**Mus musculus MCG12507, isoform CRA_a (Zfp800)**

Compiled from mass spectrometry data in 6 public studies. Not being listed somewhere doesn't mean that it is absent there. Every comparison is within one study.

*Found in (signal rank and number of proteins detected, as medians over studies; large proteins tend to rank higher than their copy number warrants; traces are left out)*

• MH22a cells  #1700 of 6300 (1 study)
• B cells  #2300 of 7500 (1 study)
• N9 microglia  #2200 of 6300 (1 study)
• ML-1 cells  #2800 of 7000 (1 study)
• NSC-34 cells  #2900 of 6300 (1 study)
• bone marrow-derived macrophages  #4100 of 6100 (1 study)
• cortical astrocytes  #4300 of 6500 (1 study)

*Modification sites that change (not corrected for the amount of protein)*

• Y546 and/or T551 and/or S553 phosphorylation (B7ZMR9): 450 mOsm/l medium vs 350 mOsm/l control, both at 37 °C, in quiescent primary lung fibroblasts from mice, grown to confluence in culture: 1.3× lower (n=2)